Title: RSZP21 Serine/arginine-rich splicing factor RSZ21, Oryza sativa

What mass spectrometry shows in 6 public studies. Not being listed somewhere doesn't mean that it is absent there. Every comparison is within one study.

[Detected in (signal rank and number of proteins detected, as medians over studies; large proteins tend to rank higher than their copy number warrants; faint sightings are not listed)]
- cultured cells | #460 of 1900 (1 study)
- leaf | #2100 of 6800 (4 studies, 1100 to 5500)
- leaf (Oryza sativa with Magnaporthe oryzae) | #1500 of 2300 (1 study)
- shoot | #2300 of 4300 (1 study)
- shoot (Oryza sativa with Rhizoctonia solani) | #2400 of 4300 (1 study)